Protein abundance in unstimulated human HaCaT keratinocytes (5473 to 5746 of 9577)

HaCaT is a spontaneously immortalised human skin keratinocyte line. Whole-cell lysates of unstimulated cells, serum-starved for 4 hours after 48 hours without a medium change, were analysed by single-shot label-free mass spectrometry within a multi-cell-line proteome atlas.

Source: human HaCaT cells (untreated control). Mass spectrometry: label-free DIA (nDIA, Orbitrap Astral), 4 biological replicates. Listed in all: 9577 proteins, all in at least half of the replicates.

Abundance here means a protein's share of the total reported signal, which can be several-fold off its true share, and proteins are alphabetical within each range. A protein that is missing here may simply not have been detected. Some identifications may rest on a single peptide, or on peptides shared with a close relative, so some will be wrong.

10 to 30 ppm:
• ADCY6
• AGFG2
• AKR1C3
• AKTIP
• ALG11
• ANKEF1
• ANKRD13A
• ANKRD36BP1
• ANKRD52
• AP3M2
• APTX
• ARHGAP21
• ATF6B
• ATP5MC2
• B3GAT3
• BCAR3
• BPGM
• BRD9
• C19orf25
• C3orf38
• CACNG4
• CARD9
• CASP4
• CAVIN2
• CCDC127
• CCDC91
• CCDC97
• CCM2
• CCNA2
• CDAN1
• CDC20
• CDC42SE2
• CDH4
• CDK13
• CDKN2A
• CEBPB
• CELSR1
• CENPH
• CENPV
• CEP55
• CHCHD4
• CHCHD6
• CHML
• CIC
• CLCN2
• CLCN7
• CLEC2B
• CLIC5
• CNTNAP3
• COPZ2
• COQ8A
• CPD
• CPNE2
• CRADD
• CWC25
• CYHR1
• CYP4F12
• DAPK1
• DCAF11
• DCAF6
• DDX28
• DENND10
• DGKD
• DHX33
• DHX35
• DHX40
• DIAPH3
• DNAJC5
• DNM1
• DOP1B
• DTNBP1
• E2F4
• EAPP
• ECM1
• ELL
• ELP5
• ELP6
• EPG5
• EPHB4
• EPS8
• ERCC1
• ERCC4
• FAM111B
• FAM169A
• FAM234A
• FAM83D
• FAM83F
• FAM83G
• FBXO4
• FGD4
• FLYWCH1
• FOSL2
• FRMD6
• FYB1
• FYCO1
• G6PC3
• GALC
• GALNS
• GBP1
• GBP6
• GDAP2
• GIPC2
• GPATCH8
• GTF2H3
• GTPBP2
• GTPBP8
• GUF1
• GULP1
• HAUS6
• HDAC5
• HLA-E
• HPS5
• HSD17B11
• HSPA12B
• HSPA1L
• IFI30
• ILRUN
• IMPA2
• INTS2
• IQSEC2
• KANK2
• KIF16B
• KIF20B
• KLHL22
• KNL1
• LAGE3
• LATS1
• LDB1
• LDLR
• LENG8
• LPGAT1
• MACO1
• MAPK9
• MARVELD2
• MED27
• MED28
• METTL15
• MMRN1
• MPV17
• MRPL52
• MSRA
• MTMR14
• MXRA7
• NAGLU
• NAT1
• NCOA6
• NDOR1
• NEFL
• NKTR
• NOSTRIN
• NSD3
• NSUN6
• NXT1
• OFD1
• OXNAD1
• PANX1
• PARD6G
• PBX2
• PCDH7
• PCIF1
• PCMTD1
• PCSK9
• PDE4DIP
• PDZD8
• PGAP2
• PI4KB
• PIK3CA
• PLD1
• PLEKHA2
• POLR2D
• POLR2F
• POLR2I
• POMK
• POP5
• PPP2R3A
• PRDM10
• PREPL
• PTEN
• PTPRZ1
• PTS
• PURG
• RALGAPA1
• RAPH1
• RBM6
• RBMXL1
• RCCD1
• RECQL5
• REPIN1
• RFK
• RHBDF2
• RIMOC1
• RMI2
• RMND5A
• RNASEL
• RPAP1
• RPL22L1
• RRAGC
• S100A9
• SCAMP4
• SELENOT
• SENP1
• SETD1A
• SGF29
• SGTB
• SH3BGRL2
• SHCBP1
• SIGIRR
• SIPA1
• SIRT1
• SLC17A5
• SLC20A1
• SLC25A32
• SLC25A36
• SLC25A44
• SLC27A5
• SLC30A5
• SLC38A10
• SLMAP
• SMAD4
• SMAP2
• SMARCAL1
• SMARCD1
• SNCB
• SNIP1
• SNX30
• SPATA20
• SPECC1
• SQLE
• STARD10
• STBD1
• STEAP4
• STXBP5
• TAF6
• TAF7
• TAF8
• TARBP1
• TBPL1
• TCF12
• TCF25
• TEX2
• TIMELESS
• TMEM177
• TMEM256
• TMEM41A
• TMEM63B
• TMUB1
• TRAPPC6B
• TRAPPC8
• TRIM65
• TRIT1
• TRPT1
• TRUB2
• TSPAN14
• TSPAN15
• TSPYL1
• UBA7
• UBP1
• UGT1A8
• UGT8
• UNK
• VMA22
• WDR41
• WDR81
• WDR89
• XIRP1
• ZBTB8OS
• ZCCHC9
• ZMYM4
• ZNF217
• ZNF318
• ZNF592
• ZNF706
• ZNF75CP
• ZNHIT6